**infA – Translation initiation factor IF-1, Staphylococcus aureus**

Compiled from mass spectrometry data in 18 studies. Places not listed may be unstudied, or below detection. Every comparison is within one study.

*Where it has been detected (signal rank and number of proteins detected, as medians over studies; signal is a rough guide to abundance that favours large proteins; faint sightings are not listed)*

• cultured cells — #300 of 1400 (18 studies, middle half 240 to 380)

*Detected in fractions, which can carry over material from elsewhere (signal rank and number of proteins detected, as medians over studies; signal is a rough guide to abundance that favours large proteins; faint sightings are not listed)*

• cultured cells, cell surface — #130 of 750 (1 study)
• cultured cells, culture medium — #350 of 1400 (1 study)

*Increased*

• Staphylococcus aureus NCTC8325 cultures in Mueller-Hinton broth; stationary phase vs exponential phase: 3.8x (n=4)
• Staphylococcus aureus JE2 (MRSA) cultures grown on agar; growth in milk vs growth on bovine serum: 2.5x (n=5)

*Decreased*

• ciprofloxacin-resistant Staphylococcus aureus (strain NCTC 8325 background); A549 cell infection environment vs TSB medium: 4.1x (n=3)
• ciprofloxacin-sensitive Staphylococcus aureus (strain NCTC 8325 background); A549 cell infection environment vs TSB medium: 2.5x (n=3)
• Staphylococcus aureus USA300 Lac (JE2) cells; 6 µM L15 (5 h) vs DMSO: 1.7x (n=4)
• Staphylococcus aureus JE2 (MRSA) cultures grown on agar; growth on bovine serum vs growth on BHI: 10x (n=5)
• Staphylococcus aureus JE2 (MRSA) cultures grown on agar; growth in milk vs growth on BHI: 4.2x (n=5)